Lipoprotein (BP1189), Bordetella pertussis

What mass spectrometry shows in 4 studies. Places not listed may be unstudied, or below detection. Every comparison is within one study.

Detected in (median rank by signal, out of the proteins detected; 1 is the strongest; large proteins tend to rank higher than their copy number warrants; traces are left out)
* cultured cells [no. 420 of 1500 (4 studies, 240 to 540)]

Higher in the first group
* iron-depleted vs iron-replete medium, wild type — Bordetella pertussis Tohama I cultured in Steiner-Scholte medium — 2.1× (n=4)
* iron-depleted vs iron-replete medium, hfq mutant — Bordetella pertussis Tohama I cultured in Steiner-Scholte medium — 1.6× (n=4)

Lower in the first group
* JN1 rplN 5'-UTR mutant vs wild type — Bordetella pertussis Tohama I bacterial cells grown in Stainer-Scholte medium — 2.7× (n=3)